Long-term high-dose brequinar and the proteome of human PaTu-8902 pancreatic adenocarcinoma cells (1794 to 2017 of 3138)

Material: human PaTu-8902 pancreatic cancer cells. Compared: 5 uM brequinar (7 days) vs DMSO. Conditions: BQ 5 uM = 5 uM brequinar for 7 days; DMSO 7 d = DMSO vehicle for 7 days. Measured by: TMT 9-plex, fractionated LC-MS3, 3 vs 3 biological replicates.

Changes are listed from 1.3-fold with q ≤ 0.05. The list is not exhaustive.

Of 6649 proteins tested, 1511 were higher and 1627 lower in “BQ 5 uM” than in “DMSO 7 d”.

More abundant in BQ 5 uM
MISP (Mitotic interactor and substrate of PLK1) [Q8IVT2]: 1.5×, 3/3 agree; GALK1 (Galactokinase) [P51570]: 1.5×, 3/3 agree; CLCN7 (H(+)/Cl(-) exchange transporter 7) [P51798]: 1.5×, 3/3 agree; UBR1 (E3 ubiquitin-protein ligase UBR1) [Q8IWV7]: 1.5×, 3/3 agree; RNGTT (mRNA-capping enzyme) [O60942]: 1.5×, 3/3 agree; GTF2F1 (General transcription factor IIF subunit 1) [P35269]: 1.5×, 3/3 agree; ADCY9 (Adenylate cyclase type 9) [O60503]: 1.5×, 3/3 agree; TMPPE (Transmembrane protein with metallophosphoesterase domain) [Q6ZT21]: 1.5×, 3/3 agree; CD58 (Lymphocyte function-associated antigen 3) [P19256]: 1.5×, 3/3 agree; ANO6 (Anoctamin-6) [Q4KMQ2]: 1.5×, 3/3 agree; RTN3 (Reticulon-3) [O95197]: 1.5×, 3/3 agree; LANCL2 (LanC-like protein 2) [Q9NS86]: 1.5×, 3/3 agree; DPP7 (Dipeptidyl peptidase 2) [Q9UHL4]: 1.5×, 3/3 agree; SLC25A17 (Peroxisomal membrane protein PMP34) [O43808]: 1.5×, 3/3 agree; DSN1 (Kinetochore-associated protein DSN1 homolog) [Q9H410]: 1.5×, 3/3 agree; JAGN1 (Protein jagunal homolog 1) [Q8N5M9]: 1.5×, 3/3 agree; LCMT1 (Leucine carboxyl methyltransferase 1) [Q9UIC8]: 1.5×, 3/3 agree; PMS2 (Mismatch repair endonuclease PMS2) [P54278]: 1.5×, 3/3 agree; SUPV3L1 (ATP-dependent RNA helicase SUPV3L1, mitochondrial) [Q8IYB8]: 1.5×, 3/3 agree; HAT1 (Histone acetyltransferase type B catalytic subunit) [O14929]: 1.5×, 3/3 agree; SDC4 (Syndecan-4) [P31431]: 1.5×, 3/3 agree; PARP1 (Poly [ADP-ribose] polymerase 1) [P09874]: 1.5×, 3/3 agree; ENPP4 (Bis(5'-adenosyl)-triphosphatase ENPP4) [Q9Y6X5]: 1.5×, 3/3 agree; ALDH1B1 (Aldehyde dehydrogenase X, mitochondrial) [P30837]: 1.5×, 3/3 agree; RAD18 (E3 ubiquitin-protein ligase RAD18) [Q9NS91]: 1.5×, 3/3 agree; NDUFAF2 (NADH dehydrogenase [ubiquinone] 1 alpha subcomplex assembly factor 2) [Q8N183]: 1.5×, 3/3 agree.
RNASEH2B (Ribonuclease H2 subunit B) [Q5TBB1]: 1.5×, 3/3 agree; NDUFS4 (NADH dehydrogenase [ubiquinone] iron-sulfur protein 4, mitochondrial) [O43181]: 1.5×, 3/3 agree; STARD10 (START domain-containing protein 10) [Q9Y365]: 1.5×, 3/3 agree; METTL3 (N(6)-adenosine-methyltransferase catalytic subunit METTL3) [Q86U44]: 1.5×, 3/3 agree; ATAD1 (Outer mitochondrial transmembrane helix translocase) [Q8NBU5]: 1.5×, 3/3 agree; TK1 (Thymidine kinase, cytosolic) [P04183]: 1.5×, 3/3 agree; LONP1 (Lon protease homolog, mitochondrial) [P36776]: 1.5×, 3/3 agree; EBAG9 (Receptor-binding cancer antigen expressed on SiSo cells) [O00559]: 1.5×, 3/3 agree; CMC2 (COX assembly mitochondrial protein 2 homolog) [Q9NRP2]: 1.5×, 3/3 agree; PML (Protein PML) [P29590]: 1.5×, 3/3 agree; ARFIP2 (Arfaptin-2) [P53365]: 1.5×, 3/3 agree; TERF2IP (Telomeric repeat-binding factor 2-interacting protein 1) [Q9NYB0]: 1.5×, 3/3 agree; FBLN1 (Fibulin-1) [P23142]: 1.5×, 3/3 agree; ABCC10 (ATP-binding cassette sub-family C member 10) [Q5T3U5]: 1.5×, 3/3 agree; MPST (3-mercaptopyruvate sulfurtransferase) [P25325]: 1.5×, 3/3 agree; RAB23 (Ras-related protein Rab-23) [Q9ULC3]: 1.5×, 3/3 agree; MAB21L4 (Protein mab-21-like 4) [Q08AI8]: 1.5×, 3/3 agree; OPA1 (Dynamin-like GTPase OPA1, mitochondrial) [O60313]: 1.5×, 3/3 agree; TMUB1 (Transmembrane and ubiquitin-like domain-containing protein 1) [Q9BVT8]: 1.5×, 3/3 agree; ANXA11 (Annexin A11) [P50995]: 1.5×, 3/3 agree; BAX (Apoptosis regulator BAX) [Q07812]: 1.5×, 3/3 agree; PAFAH2 (Platelet-activating factor acetylhydrolase 2, cytoplasmic) [Q99487]: 1.5×, 3/3 agree; ATP5IF1 (ATPase inhibitor, mitochondrial) [Q9UII2]: 1.5×, 3/3 agree; KIAA0319L (Dyslexia-associated protein KIAA0319-like protein) [Q8IZA0]: 1.5×, 3/3 agree; FAM210A (Protein FAM210A) [Q96ND0]: 1.5×, 3/3 agree; MSX1 (Homeobox protein MSX-1) [P28360]: 1.5×, 3/3 agree.
SLC27A4 (Long-chain fatty acid transport protein 4) [Q6P1M0]: 1.5×, 3/3 agree; TRMT13 (tRNA:m(4)X modification enzyme TRM13 homolog) [Q9NUP7]: 1.5×, 3/3 agree; SENP2 (Sentrin-specific protease 2) [Q9HC62]: 1.5×, 3/3 agree; RPP25 (Ribonuclease P protein subunit p25) [Q9BUL9]: 1.5×, 3/3 agree; MCOLN1 (Mucolipin-1) [Q9GZU1]: 1.5×, 3/3 agree; AURKB (Aurora kinase B) [Q96GD4]: 1.5×, 3/3 agree; TMEM11 (Transmembrane protein 11, mitochondrial) [P17152]: 1.5×, 3/3 agree; PLOD3 (Multifunctional procollagen lysine hydroxylase and glycosyltransferase LH3) [O60568]: 1.5×, 3/3 agree; LAMC2 (Laminin subunit gamma-2) [Q13753]: 1.5×, 3/3 agree; TMED2 (Transmembrane emp24 domain-containing protein 2) [Q15363]: 1.5×, 3/3 agree; PDLIM1 (PDZ and LIM domain protein 1) [O00151]: 1.5×, 3/3 agree; ITPR3 (Inositol 1,4,5-trisphosphate-gated calcium channel ITPR3) [Q14573]: 1.5×, 3/3 agree; ANKRD27 (Ankyrin repeat domain-containing protein 27) [Q96NW4]: 1.5×, 3/3 agree; ATP6V1A (V-type proton ATPase catalytic subunit A) [P38606]: 1.5×, 3/3 agree; TEF (Thyrotroph embryonic factor) [Q10587]: 1.5×, 3/3 agree; DPP3 (Dipeptidyl peptidase 3) [Q9NY33]: 1.5×, 3/3 agree; SNX30 (Sorting nexin-30) [Q5VWJ9]: 1.5×, 3/3 agree; ADCY6 (Adenylate cyclase type 6) [O43306]: 1.5×, 3/3 agree; CTDP1 (RNA polymerase II subunit A C-terminal domain phosphatase) [Q9Y5B0]: 1.5×, 3/3 agree; GJB2 (Gap junction beta-2 protein) [P29033]: 1.5×, 3/3 agree; SLC25A24 (Mitochondrial adenyl nucleotide antiporter SLC25A24) [Q6NUK1]: 1.5×, 3/3 agree; UQCC4 (Ubiquinol-cytochrome c reductase complex assembly factor 4) [Q4G0I0]: 1.5×, 3/3 agree; STAT1 (Signal transducer and activator of transcription 1-alpha/beta) [P42224]: 1.5×, 3/3 agree; PTDSS1 (Phosphatidylserine synthase 1) [P48651]: 1.5×, 3/3 agree; RASAL2 (Ras GTPase-activating protein nGAP) [Q9UJF2]: 1.5×, 3/3 agree; PMF1 (Polyamine-modulated factor 1) [Q6P1K2]: 1.5×, 3/3 agree.
PSME2 (Proteasome activator complex subunit 2) [Q9UL46]: 1.5×, 3/3 agree; RUSF1 (RUS family member 1) [Q96GQ5]: 1.5×, 3/3 agree; ZMPSTE24 (CAAX prenyl protease 1 homolog) [O75844]: 1.5×, 3/3 agree; KIF1B (Kinesin-like protein KIF1B) [O60333]: 1.5×, 3/3 agree; LNPEP (Leucyl-cystinyl aminopeptidase) [Q9UIQ6]: 1.5×, 3/3 agree; TASP1 (Threonine aspartase 1) [Q9H6P5]: 1.5×, 3/3 agree; RSPRY1 (RING finger and SPRY domain-containing protein 1) [Q96DX4]: 1.5×, 3/3 agree; OGDH (2-oxoglutarate dehydrogenase complex component E1) [Q02218]: 1.5×, 3/3 agree; HMCES (Abasic site processing protein HMCES) [Q96FZ2]: 1.5×, 3/3 agree; CHCHD1 (Small ribosomal subunit protein mS37) [Q96BP2]: 1.5×, 3/3 agree; SUPT5H (Transcription elongation factor SPT5) [O00267]: 1.5×, 3/3 agree; CCDC47 (PAT complex subunit CCDC47) [Q96A33]: 1.5×, 3/3 agree; ZNF646 (Zinc finger protein 646) [O15015]: 1.5×, 3/3 agree; MTRF1 (Peptide chain release factor 1, mitochondrial) [O75570]: 1.5×, 3/3 agree; CNP (2',3'-cyclic-nucleotide 3'-phosphodiesterase) [P09543]: 1.5×, 3/3 agree; UACA (Uveal autoantigen with coiled-coil domains and ankyrin repeats) [Q9BZF9]: 1.5×, 3/3 agree; SPIN2B (Spindlin-2B) [Q9BPZ2]: 1.5×, 3/3 agree; TTC7A (Tetratricopeptide repeat protein 7A) [Q9ULT0]: 1.5×, 3/3 agree; IDH3G (Isocitrate dehydrogenase [NAD] subunit gamma, mitochondrial) [P51553]: 1.5×, 3/3 agree; ATP6V1G1 (V-type proton ATPase subunit G 1) [O75348]: 1.5×, 3/3 agree; FAM76B (Protein FAM76B) [Q5HYJ3]: 1.5×, 3/3 agree; RAP1B (Ras-related protein Rap-1b) [P61224]: 1.5×, 3/3 agree; PTPN6 (Tyrosine-protein phosphatase non-receptor type 6) [P29350]: 1.5×, 3/3 agree; ARL6IP5 (PRA1 family protein 3) [O75915]: 1.5×, 3/3 agree; DNAJC11 (DnaJ homolog subfamily C member 11) [Q9NVH1]: 1.5×, 3/3 agree; CCDC71L (Coiled-coil domain-containing protein 71L) [Q8N9Z2]: 1.5×, 3/3 agree.
LGMN (Legumain) [Q99538]: 1.5×, 3/3 agree; PCYOX1 (Prenylcysteine oxidase 1) [Q9UHG3]: 1.5×, 3/3 agree; GEMIN2 (Gem-associated protein 2) [O14893]: 1.5×, 3/3 agree; ASL (Argininosuccinate lyase) [P04424]: 1.5×, 3/3 agree; PUS1 (Pseudouridylate synthase 1 homolog) [Q9Y606]: 1.5×, 3/3 agree; HSD17B11 (Estradiol 17-beta-dehydrogenase 11) [Q8NBQ5]: 1.5×, 3/3 agree; PTER (N-acetyltaurine hydrolase) [Q96BW5]: 1.5×, 3/3 agree; SLC30A1 (Proton-coupled zinc antiporter SLC30A1) [Q9Y6M5]: 1.5×, 3/3 agree.

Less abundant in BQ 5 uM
ERBB2 (Receptor tyrosine-protein kinase erbB-2) [P04626]: 1.6×, 3/3 agree; MTRF1L (Peptide chain release factor 1-like, mitochondrial) [Q9UGC7]: 1.6×, 3/3 agree; ASH1L (Histone-lysine N-methyltransferase ASH1L) [Q9NR48]: 1.6×, 3/3 agree; DDX28 (Probable ATP-dependent RNA helicase DDX28) [Q9NUL7]: 1.6×, 3/3 agree; NOC2L (Nucleolar complex protein 2 homolog) [Q9Y3T9]: 1.6×, 3/3 agree; MTDH (Protein LYRIC) [Q86UE4]: 1.6×, 3/3 agree; H2AX (Histone H2AX) [P16104]: 1.6×, 3/3 agree; BCL7A (B-cell CLL/lymphoma 7 protein family member A) [Q4VC05]: 1.6×, 3/3 agree; H3C15 (Histone H3.2) [Q71DI3]: 1.6×, 3/3 agree; HOOK1 (Protein Hook homolog 1) [Q9UJC3]: 1.6×, 3/3 agree; DDX3X (ATP-dependent RNA helicase DDX3X) [O00571]: 1.6×, 3/3 agree; NLE1 (Notchless protein homolog 1) [Q9NVX2]: 1.6×, 3/3 agree; SRPRA (Signal recognition particle receptor subunit alpha) [P08240]: 1.6×, 3/3 agree; MBTD1 (MBT domain-containing protein 1) [Q05BQ5]: 1.6×, 3/3 agree; TOE1 (Target of EGR1 protein 1) [Q96GM8]: 1.6×, 3/3 agree; POC1A (POC1 centriolar protein homolog A) [Q8NBT0]: 1.6×, 3/3 agree; BRD3 (Bromodomain-containing protein 3) [Q15059]: 1.6×, 3/3 agree; RABGAP1 (Rab GTPase-activating protein 1) [Q9Y3P9]: 1.6×, 3/3 agree; GMDS (GDP-mannose 4,6 dehydratase) [O60547]: 1.6×, 3/3 agree.
SORT1 (Sortilin) [Q99523]: 1.6×, 3/3 agree; ZNF622 (Cytoplasmic 60S subunit biogenesis factor ZNF622) [Q969S3]: 1.6×, 3/3 agree; CAV1 (Caveolin-1) [Q03135]: 1.6×, 3/3 agree; SLC16A3 (Monocarboxylate transporter 4) [O15427]: 1.6×, 3/3 agree; UPRT (Uracil phosphoribosyltransferase homolog) [Q96BW1]: 1.6×, 3/3 agree; ZBTB17 (Zinc finger and BTB domain-containing protein 17) [Q13105]: 1.6×, 3/3 agree; SEMA3A (Semaphorin-3A) [Q14563]: 1.6×, 3/3 agree; ZNF316 (Zinc finger protein 316) [A6NFI3]: 1.6×, 3/3 agree; EML3 (Echinoderm microtubule-associated protein-like 3) [Q32P44]: 1.6×, 3/3 agree; MTF2 (Metal-response element-binding transcription factor 2) [Q9Y483]: 1.6×, 3/3 agree; RARG (Retinoic acid receptor gamma) [P13631]: 1.6×, 3/3 agree; GIGYF2 (GRB10-interacting GYF protein 2) [Q6Y7W6]: 1.6×, 3/3 agree; GSTCD (Glutathione S-transferase C-terminal domain-containing protein) [Q8NEC7]: 1.6×, 3/3 agree; BCKDK (Branched-chain alpha-ketoacid dehydrogenase kinase) [O14874]: 1.6×, 3/3 agree; MRTO4 (mRNA turnover protein 4 homolog) [Q9UKD2]: 1.6×, 3/3 agree; GCN1 (Stalled ribosome sensor GCN1) [Q92616]: 1.6×, 3/3 agree; COX7A2L (Cytochrome c oxidase subunit 7A2-like, mitochondrial) [O14548]: 1.6×, 3/3 agree; D2HGDH (D-2-hydroxyglutarate dehydrogenase, mitochondrial) [Q8N465]: 1.6×, 3/3 agree; SEMA4B (Semaphorin-4B) [Q9NPR2]: 1.6×, 3/3 agree.
TELO2 (Telomere length regulation protein TEL2 homolog) [Q9Y4R8]: 1.6×, 3/3 agree; RPUSD4 (Pseudouridylate synthase RPUSD4, mitochondrial) [Q96CM3]: 1.6×, 3/3 agree; TTC5 (Tetratricopeptide repeat protein 5) [Q8N0Z6]: 1.6×, 3/3 agree; DENR (Density-regulated protein) [O43583]: 1.6×, 3/3 agree; SPOP (Speckle-type POZ protein) [O43791]: 1.6×, 3/3 agree; CEP170 (Centrosomal protein of 170 kDa) [Q5SW79]: 1.6×, 3/3 agree; POP1 (Ribonucleases P/MRP protein subunit POP1) [Q99575]: 1.6×, 3/3 agree; NCAPD2 (Condensin complex subunit 1) [Q15021]: 1.6×, 3/3 agree; TRIP12 (E3 ubiquitin-protein ligase TRIP12) [Q14669]: 1.6×, 3/3 agree; ATG7 (Ubiquitin-like modifier-activating enzyme ATG7) [O95352]: 1.6×, 3/3 agree; SPCS3 (Signal peptidase complex subunit 3) [P61009]: 1.6×, 3/3 agree; HDAC3 (Histone deacetylase 3) [O15379]: 1.6×, 3/3 agree; ADGRG1 (Adhesion G-protein coupled receptor G1) [Q9Y653]: 1.5×, 3/3 agree; FZD2 (Frizzled-2) [Q14332]: 1.5×, 3/3 agree; NHLRC2 (NHL repeat-containing protein 2) [Q8NBF2]: 1.5×, 3/3 agree; RIF1 (Telomere-associated protein RIF1) [Q5UIP0]: 1.5×, 3/3 agree; GOLPH3L (Golgi phosphoprotein 3-like) [Q9H4A5]: 1.5×, 3/3 agree; CARM1 (Histone-arginine methyltransferase CARM1) [Q86X55]: 1.5×, 3/3 agree; TCF12 (Transcription factor 12) [Q99081]: 1.5×, 3/3 agree.
ARHGAP12 (Rho GTPase-activating protein 12) [Q8IWW6]: 1.5×, 3/3 agree; SH3BP1 (SH3 domain-binding protein 1) [Q9Y3L3]: 1.5×, 3/3 agree; SATB1 (DNA-binding protein SATB1) [Q01826]: 1.5×, 3/3 agree; NF1 (Neurofibromin) [P21359]: 1.5×, 3/3 agree; FBXO30 (F-box only protein 30) [Q8TB52]: 1.5×, 3/3 agree; ABL1 (Tyrosine-protein kinase ABL1) [P00519]: 1.5×, 3/3 agree; STAT3 (Signal transducer and activator of transcription 3) [P40763]: 1.5×, 3/3 agree; OGFOD3 (2-oxoglutarate and iron-dependent oxygenase domain-containing protein 3) [Q6PK18]: 1.5×, 3/3 agree; GTPBP1 (GTP-binding protein 1) [O00178]: 1.5×, 3/3 agree; BUB1 (Mitotic checkpoint serine/threonine-protein kinase BUB1) [O43683]: 1.5×, 3/3 agree; UBE2O ((E3-independent) E2 ubiquitin-conjugating enzyme) [Q9C0C9]: 1.5×, 3/3 agree; MTPAP (Poly(A) RNA polymerase, mitochondrial) [Q9NVV4]: 1.5×, 3/3 agree; DIAPH2 (Protein diaphanous homolog 2) [O60879]: 1.5×, 3/3 agree; SH3BGRL3 (SH3 domain-binding glutamic acid-rich-like protein 3) [Q9H299]: 1.5×, 3/3 agree; GYS1 (Glycogen [starch] synthase, muscle) [P13807]: 1.5×, 3/3 agree; RAB13 (Ras-related protein Rab-13) [P51153]: 1.5×, 3/3 agree; ADGRG6 (Adhesion G-protein coupled receptor G6) [Q86SQ4]: 1.5×, 3/3 agree; ARHGEF2 (Rho guanine nucleotide exchange factor 2) [Q92974]: 1.5×, 3/3 agree; TUBE1 (Tubulin epsilon chain) [Q9UJT0]: 1.5×, 3/3 agree.
DDX51 (ATP-dependent RNA helicase DDX51) [Q8N8A6]: 1.5×, 3/3 agree; TMBIM6 (Bax inhibitor 1) [P55061]: 1.5×, 3/3 agree; DCBLD1 (Discoidin, CUB and LCCL domain-containing protein 1) [Q8N8Z6]: 1.5×, 3/3 agree; RNF149 (E3 ubiquitin-protein ligase RNF149) [Q8NC42]: 1.5×, 3/3 agree; SACS (Sacsin) [Q9NZJ4]: 1.5×, 3/3 agree; TAOK3 (Serine/threonine-protein kinase TAO3) [Q9H2K8]: 1.5×, 3/3 agree; NT5E (5'-nucleotidase) [P21589]: 1.5×, 3/3 agree; ZNHIT3 (Zinc finger HIT domain-containing protein 3) [Q15649]: 1.5×, 3/3 agree; PRKAR1A (cAMP-dependent protein kinase type I-alpha regulatory subunit) [P10644]: 1.5×, 3/3 agree; PPP6C (Serine/threonine-protein phosphatase 6 catalytic subunit) [O00743]: 1.5×, 3/3 agree; NPM3 (Nucleoplasmin-3) [O75607]: 1.5×, 3/3 agree; MIS18A (Protein Mis18-alpha) [Q9NYP9]: 1.5×, 3/3 agree; GLT8D1 (Glycosyltransferase 8 domain-containing protein 1) [Q68CQ7]: 1.5×, 3/3 agree; LZTR1 (Leucine-zipper-like transcriptional regulator 1) [Q8N653]: 1.5×, 3/3 agree; NEDD4 (E3 ubiquitin-protein ligase NEDD4) [P46934]: 1.5×, 3/3 agree; EIF4A2 (Eukaryotic initiation factor 4A-II) [Q14240]: 1.5×, 3/3 agree; USP33 (Ubiquitin carboxyl-terminal hydrolase 33) [Q8TEY7]: 1.5×, 3/3 agree; RABGGTA (Geranylgeranyl transferase type-2 subunit alpha) [Q92696]: 1.5×, 3/3 agree; CNOT8 (CCR4-NOT transcription complex subunit 8) [Q9UFF9]: 1.5×, 3/3 agree.
DNMT1 (DNA (cytosine-5)-methyltransferase 1) [P26358]: 1.5×, 3/3 agree; CELSR1 (Cadherin EGF LAG seven-pass G-type receptor 1) [Q9NYQ6]: 1.5×, 3/3 agree; ARHGAP23 (Rho GTPase-activating protein 23) [Q9P227]: 1.5×, 3/3 agree; HSPBP1 (Hsp70-binding protein 1) [Q9NZL4]: 1.5×, 3/3 agree; CERT1 (Ceramide transfer protein) [Q9Y5P4]: 1.5×, 3/3 agree; GCLM (Glutamate--cysteine ligase regulatory subunit) [P48507]: 1.5×, 3/3 agree; RAB43 (Ras-related protein Rab-43) [Q86YS6]: 1.5×, 3/3 agree; ACOX1 (Peroxisomal acyl-coenzyme A oxidase 1) [Q15067]: 1.5×, 3/3 agree; LPP (Lipoma-preferred partner) [Q93052]: 1.5×, 3/3 agree; FANCG (Fanconi anemia group G protein) [O15287]: 1.5×, 3/3 agree; UNG (Uracil-DNA glycosylase) [P13051]: 1.5×, 3/3 agree; VSIG10 (V-set and immunoglobulin domain-containing protein 10) [Q8N0Z9]: 1.5×, 3/3 agree; CEP43 (Centrosomal protein 43) [O95684]: 1.5×, 3/3 agree; SNRPB (Small nuclear ribonucleoprotein-associated proteins B and B') [P14678]: 1.5×, 3/3 agree; AKT2 (RAC-beta serine/threonine-protein kinase) [P31751]: 1.5×, 3/3 agree; NETO2 (Neuropilin and tolloid-like protein 2) [Q8NC67]: 1.5×, 3/3 agree; PMVK (Phosphomevalonate kinase) [Q15126]: 1.5×, 3/3 agree.